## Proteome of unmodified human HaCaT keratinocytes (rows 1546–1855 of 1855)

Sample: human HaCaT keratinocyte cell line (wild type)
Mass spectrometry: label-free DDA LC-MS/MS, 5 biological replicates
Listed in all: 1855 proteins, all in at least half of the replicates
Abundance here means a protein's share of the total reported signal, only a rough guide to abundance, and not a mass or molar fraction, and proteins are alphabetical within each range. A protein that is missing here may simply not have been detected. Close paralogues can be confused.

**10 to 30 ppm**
Gene	Protein name
ABCD3	ATP-binding cassette sub-family D member 3
ACOT9	Acyl-coenzyme A thioesterase 9, mitochondrial
ADH5	Alcohol dehydrogenase class-3
ADI1	Acireductone dioxygenase
AGK	Acylglycerol kinase, mitochondrial
AHCYL2/AHCYL1	Adenosylhomocysteinase 3
ALG13	UDP-N-acetylglucosamine transferase subunit ALG13
AP1G1	AP-1 complex subunit gamma-1
AP1M2	AP-1 complex subunit mu-2
AP2A2	AP-2 complex subunit alpha-2
AP2M1	AP-2 complex subunit mu
APLP2	Amyloid beta precursor like protein 2
APOBEC3B/APOBEC3A	DNA dC->dU-editing enzyme APOBEC-3B
APOBEC3C/APOBEC3F/APOBEC3D	DNA dC->dU-editing enzyme APOBEC-3C
ARPC1A	Actin-related protein 2/3 complex subunit 1A
ATP5MF	ATP synthase F(0) complex subunit f, mitochondrial
ATP6V1E1/ATP6V1E2	V-type proton ATPase subunit E 1
ATXN10	Ataxin-10
BAG3	BAG family molecular chaperone regulator 3
BAZ1A	Bromodomain adjacent to zinc finger domain protein 1A
BCAS2	Pre-mRNA-splicing factor SPF27
BPNT1	3'(2'),5'-bisphosphate nucleotidase 1
C6orf132	Uncharacterized protein C6orf132
CAPZA2	F-actin-capping protein subunit alpha-2
CARM1	Histone-arginine methyltransferase CARM1
CBX5	Chromobox protein homolog 5
CCDC124	Coiled-coil domain-containing protein 124
CD109	CD109 antigen
CD59	CD59 glycoprotein
CDC5L	Cell division cycle 5-like protein
CDH3	Cadherin-3
CDK2/CDK3	Cyclin-dependent kinase 2
CHERP	Calcium homeostasis endoplasmic reticulum protein
CHMP4B	Charged multivesicular body protein 4b
CLPTM1	Putative lipid scramblase CLPTM1
CMPK1	UMP-CMP kinase
COBLL1	Cordon-bleu protein-like 1
COPG2	Coatomer subunit gamma-2
COPZ1	Coatomer subunit zeta-1
CPOX	Oxygen-dependent coproporphyrinogen-III oxidase, mitochondrial
CROCC	Rootletin
CSTF2	Cleavage stimulation factor subunit 2
CTBP1	C-terminal-binding protein 1
CUL3	Cullin-3
CUL4A	Cullin-4A
DCAF1	DDB1- and CUL4-associated factor 1
DDX24	ATP-dependent RNA helicase DDX24
DDX42	ATP-dependent RNA helicase DDX42
DDX54	ATP-dependent RNA helicase DDX54
DIABLO	Diablo IAP-binding mitochondrial protein
DNAJA2	DnaJ homolog subfamily A member 2
DYNLRB1/DYNLRB2	Dynein light chain roadblock-type 1
EBNA1BP2	Probable rRNA-processing protein EBP2
EEA1	Early endosome antigen 1
EHBP1L1	EH domain-binding protein 1-like protein 1
EIF2B5	Translation initiation factor eIF2B subunit epsilon
EMD	Emerin
EMG1	Ribosomal RNA small subunit methyltransferase NEP1
EML2	Echinoderm microtubule-associated protein-like 2
ENDOD1	Endonuclease domain-containing 1 protein
EP400	E1A-binding protein p400
EPS15	Epidermal growth factor receptor substrate 15
ERCC6L	DNA excision repair protein ERCC-6-like
ESRP1	Epithelial splicing regulatory protein 1
ESYT2	Extended synaptotagmin-2
EXOSC10	Exosome complex component 10
EXOSC6	Exosome complex component MTR3
FAM162A	Protein FAM162A
FAM83B	Protein FAM83B
FAM98B	Protein FAM98B
FIP1L1/PDGFRA	Pre-mRNA 3'-end-processing factor FIP1
FLOT1	Flotillin-1
FTH1	Ferritin heavy chain
GAPVD1	GTPase-activating protein and VPS9 domain-containing protein 1
GCLM	Glutamate--cysteine ligase regulatory subunit
GIGYF2	GRB10-interacting GYF protein 2
GLUL	Glutamine synthetase
GRB2	Growth factor receptor-bound protein 2
GRHPR	Glyoxylate reductase/hydroxypyruvate reductase
HDGFL2	Hepatoma-derived growth factor-related protein 2
HEBP2	Heme-binding protein 2
HECTD1	E3 ubiquitin-protein ligase HECTD1
HIP1R	Huntingtin-interacting protein 1-related protein
HMGCL	Hydroxymethylglutaryl-CoA lyase, mitochondrial
HNRNPUL1	Heterogeneous nuclear ribonucleoprotein U-like protein 1
HSDL2	Hydroxysteroid dehydrogenase-like protein 2
HTATSF1	17S U2 SnRNP complex component HTATSF1
ICMT	Protein-S-isoprenylcysteine O-methyltransferase
IFT25	Intraflagellar transport protein 25 homolog
IGBP1	Immunoglobulin-binding protein 1
IGF2BP2	Insulin-like growth factor 2 mRNA-binding protein 2
INTS3	Integrator complex subunit 3
IRF6	Interferon regulatory factor 6
ISOC1	Isochorismatase domain-containing protein 1
KCTD12	BTB/POZ domain-containing protein KCTD12
KGD4	Alpha-ketoglutarate dehydrogenase component 4
LARP4	La-related protein 4
LAS1L	Ribosomal biogenesis protein LAS1L
LEMD2	LEM domain-containing protein 2
LIN7C	Protein lin-7 homolog C
LLGL1	Lethal(2) giant larvae protein homolog 1
LRRC23	Leucine-rich repeat-containing protein 23
LRSAM1	E3 ubiquitin-protein ligase LRSAM1
LUZP1	Leucine zipper protein 1
MAPRE1	Microtubule-associated protein RP/EB family member 1
MARK2	Serine/threonine-protein kinase MARK2
MOB1A/MOB1B	MOB kinase activator 1A
MOGS	Mannosyl-oligosaccharide glucosidase
MPZL1	Myelin protein zero-like protein 1
MRPS2	Small ribosomal subunit protein uS2m
MRPS9	Small ribosomal subunit protein uS9m
MSH6	DNA mismatch repair protein Msh6
MTDH	Protein LYRIC
MTOR	Serine/threonine-protein kinase mTOR
NCAPD2	Condensin complex subunit 1
NCAPD3	Condensin-2 complex subunit D3
NCEH1	Neutral cholesterol ester hydrolase 1
NDUFAF1	Complex I intermediate-associated protein 30, mitochondrial
NIFK	MKI67 FHA domain-interacting nucleolar phosphoprotein
NMD3	60S ribosomal export protein NMD3
NPC2	NPC intracellular cholesterol transporter 2
NRBP1	Nuclear receptor-binding protein
NSF	Vesicle-fusing ATPase
NUP205	Nuclear pore complex protein Nup205
NUTF2	Nuclear transport factor 2
P4HA1	Prolyl 4-hydroxylase subunit alpha-1
PCK2	Phosphoenolpyruvate carboxykinase [GTP], mitochondrial
PCMT1	Protein-L-isoaspartate(D-aspartate) O-methyltransferase
PDLIM7	PDZ and LIM domain protein 7
PFKFB2	6-phosphofructo-2-kinase/fructose-2,6-bisphosphatase 2
PGM3	Phosphoacetylglucosamine mutase
PICALM	Phosphatidylinositol-binding clathrin assembly protein
PIGT	GPI-anchor transamidase component PIGT
PIN1	Peptidyl-prolyl cis-trans isomerase NIMA-interacting 1
PIP5K1A	Phosphatidylinositol 4-phosphate 5-kinase type-1 alpha
PITRM1	Presequence protease, mitochondrial
POLA2	DNA polymerase alpha subunit B
POLB	DNA polymerase beta
POLD1	DNA polymerase delta catalytic subunit
POLD3	DNA polymerase delta subunit 3
POLR1G	DNA-directed RNA polymerase I subunit RPA34
POLR2A	DNA-directed RNA polymerase II subunit RPB1
POLR2E	DNA-directed RNA polymerases I, II, and III subunit RPABC1
PPFIBP1	Liprin-beta-1
PPIL3	Peptidyl-prolyl cis-trans isomerase-like 3
PPM1B	Protein phosphatase 1B
PRKAR2A	cAMP-dependent protein kinase type II-alpha regulatory subunit
PRRC2B	Protein PRRC2B
PSAP	Prosaposin
PSMB3	Proteasome subunit beta type-3
PSMD8	26S proteasome non-ATPase regulatory subunit 8
PSPC1	Paraspeckle component 1
PSTPIP2	Proline-serine-threonine phosphatase-interacting protein 2
PYCR2	Pyrroline-5-carboxylate reductase 2
RAB32	Ras-related protein Rab-32
RABEP1	Rab GTPase-binding effector protein 1
RABGGTA	Geranylgeranyl transferase type-2 subunit alpha
RAC2	Ras-related C3 botulinum toxin substrate 2
RBM17	Splicing factor 45
RDX	Radixin
RFC4	Replication factor C subunit 4
RIC8A/RIC8B	Chaperone Ric-8A
RNF126	E3 ubiquitin-protein ligase RNF126
RNF213	E3 ubiquitin-protein ligase RNF213
RNF40	E3 ubiquitin-protein ligase BRE1B
ROCK1/ROCK2	Rho-associated protein kinase 1
RPL34	Large ribosomal subunit protein eL34
RPL35A	Large ribosomal subunit protein eL33
RRP9	U3 small nucleolar RNA-interacting protein 2
RXRA	Retinoic acid receptor RXR-alpha
S100A16	Protein S100-A16
S100A8	Protein S100-A8
SCAMP1	Secretory carrier-associated membrane protein 1
SCD	Stearoyl-CoA desaturase
SCRIB	Protein scribble homolog
SEC11A	Signal peptidase complex catalytic subunit SEC11A
SEC23A	Protein transport protein Sec23A
SEMG2	Semenogelin-2
SF3B5	Splicing factor 3B subunit 5
SGTA	Small glutamine-rich tetratricopeptide repeat-containing protein alpha
SKIC2	Superkiller complex protein 2
SLC16A1	Monocarboxylate transporter 1
SLC1A4	Neutral amino acid transporter A
SLC25A22/SLC25A18	Mitochondrial glutamate carrier 1
SLC30A7	Zinc transporter 7
SLC31A1	High affinity copper uptake protein 1
SLC7A1	High affinity cationic amino acid transporter 1
SMARCC1/SMARCC2	SWI/SNF complex subunit SMARCC1
SNCG	Gamma-synuclein
SNX27	Sorting nexin-27
SPCS2	Signal peptidase complex subunit 2
SRP54	Signal recognition particle subunit SRP54
SRP68	Signal recognition particle subunit SRP68
SRRT	Serrate RNA effector molecule homolog
SSBP1	Single-stranded DNA-binding protein, mitochondrial
SSR1	Translocon-associated protein subunit alpha
STARD7	StAR-related lipid transfer protein 7, mitochondrial
STAT1	Signal transducer and activator of transcription 1-alpha/beta
STK26	Serine/threonine-protein kinase 26
STK38	Serine/threonine-protein kinase 38
STRN4	Striatin-4
SUCLA2	Succinate--CoA ligase [ADP-forming] subunit beta, mitochondrial
SURF6	Surfeit locus protein 6
SYAP1	Synapse-associated protein 1
SYNE2	Nesprin-2
TBCD	Tubulin-specific chaperone D
TBRG4	FAST kinase domain-containing protein 4
TMED7	Transmembrane emp24 domain-containing protein 7
TMEM38B	Trimeric intracellular cation channel type B
TMX1	Thioredoxin-related transmembrane protein 1
TP63	Tumor protein 63
TPD52	Tumor protein D52
TPD52L1	Tumor protein D53
TPM2	Tropomyosin beta chain
TPRN	Taperin
TRA2B	Transformer-2 protein homolog beta
TRMT10C	tRNA methyltransferase 10 homolog C
TUBA1C	Tubulin alpha-1C chain
TUBG2/TUBG1	Tubulin gamma-2 chain
TXNDC12	Thioredoxin domain-containing protein 12
UBE2V2	Ubiquitin-conjugating enzyme E2 variant 2
USP39	Ubiquitin carboxyl-terminal hydrolase 39
VRK1	Serine/threonine-protein kinase VRK1
VWA8	von Willebrand factor A domain-containing protein 8
WASF2	Actin-binding protein WASF2
WASHC5	WASH complex subunit 5
WDR3	WD repeat-containing protein 3
WDR5	WD repeat-containing protein 5

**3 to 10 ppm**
Gene name	Name
ABCF3	ATP-binding cassette sub-family F member 3
ACBD3	Golgi resident protein GCP60
ACTBL2	Beta-actin-like protein 2
AGRN	Agrin
ARHGAP29	Rho GTPase-activating protein 29
ARPC3	Actin-related protein 2/3 complex subunit 3
ASH2L	Set1/Ash2 histone methyltransferase complex subunit ASH2
BYSL	Bystin
CBR3	Carbonyl reductase [NADPH] 3
CD70	CD70 antigen
CELF1	CUGBP Elav-like family member 1
DAB2IP	Disabled homolog 2-interacting protein
DHX30	ATP-dependent RNA helicase DHX30
DNAAF5	Dynein axonemal assembly factor 5
DOCK6	Dedicator of cytokinesis protein 6
DPF2	Zinc finger protein ubi-d4
DRG1	Developmentally-regulated GTP-binding protein 1
EIF4B	Eukaryotic translation initiation factor 4B
FAM192A	Protein FAM192A
GTF2F1	General transcription factor IIF subunit 1
HSP90AB4P	Putative heat shock protein HSP 90-beta 4
HSPA2	Heat shock-related 70 kDa protein 2
ITGA3	Integrin alpha-3
LRPAP1	Alpha-2-macroglobulin receptor-associated protein
LYAR	Cell growth-regulating nucleolar protein
MAD1L1	Mitotic spindle assembly checkpoint protein MAD1
MAN2A1	Alpha-mannosidase 2
MAP7	Ensconsin
MBNL1/MBNL2	Muscleblind-like protein 1
MECR	Enoyl-[acyl-carrier-protein] reductase, mitochondrial
MED15	Mediator of RNA polymerase II transcription subunit 15
MPP7	MAGUK p55 subfamily member 7
MRE11	Double-strand break repair protein MRE11
NCKAP1	Nck-associated protein 1
NECTIN1	Nectin-1
NFKB1	Nuclear factor NF-kappa-B p105 subunit
NLE1	Notchless protein homolog 1
NPM3	Nucleoplasmin-3
NT5DC1	5'-nucleotidase domain-containing protein 1
NUP155	Nuclear pore complex protein Nup155
OASL	2'-5'-oligoadenylate synthase-like protein
ODR4	Protein odr-4 homolog
PAK1IP1	p21-activated protein kinase-interacting protein 1
PBK	Lymphokine-activated killer T-cell-originated protein kinase
PCBD1	Pterin-4-alpha-carbinolamine dehydratase
PDS5B	Sister chromatid cohesion protein PDS5 homolog B
PGP	Glycerol-3-phosphate phosphatase
PLXNA1	Plexin-A1
PPWD1	Peptidylprolyl isomerase domain and WD repeat-containing protein 1
RAB3D	Ras-related protein Rab-3D
RAD21/RAD21L1	Double-strand-break repair protein rad21 homolog
REEP5	Receptor expression-enhancing protein 5
RHEB	GTP-binding protein Rheb
RPL31	Large ribosomal subunit protein eL31
RPS28	Small ribosomal subunit protein eS28
SART1	U4/U6.U5 tri-snRNP-associated protein 1
SCAF4/SCAF8	SR-related and CTD-associated factor 4
SCEL	Sciellin
SCFD1	Sec1 family domain-containing protein 1
SCGB1A1	Uteroglobin
SMS	Spermine synthase
TANC1	Protein TANC1
THOC6	THO complex subunit 6
THRAP3	Thyroid hormone receptor-associated protein 3
TNRC18/EXOC3L1	Trinucleotide repeat-containing gene 18 protein
TRIP10	Cdc42-interacting protein 4
TRIP4	Activating signal cointegrator 1
TRMT61A	tRNA (adenine(58)-N(1))-methyltransferase catalytic subunit TRMT61A
UBTF	Nucleolar transcription factor 1
USP10	Ubiquitin carboxyl-terminal hydrolase 10
WASHC4	WASH complex subunit 4
WDR82	WD repeat-containing protein 82
ZFP91	E3 ubiquitin-protein ligase ZFP91
ZNFX1	NFX1-type zinc finger-containing protein 1

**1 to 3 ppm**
Symbol	Name
FAF1	FAS-associated factor 1
HBS1L	HBS1-like protein
PLEKHG3	Pleckstrin homology domain-containing family G member 3
POLR2H	DNA-directed RNA polymerases I, II, and III subunit RPABC3
SYMPK	Symplekin
TIPRL	TIP41-like protein
WDR77	Methylosome protein WDR77

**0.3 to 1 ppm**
Gene	Protein
NOLC1	Nucleolar and coiled-body phosphoprotein 1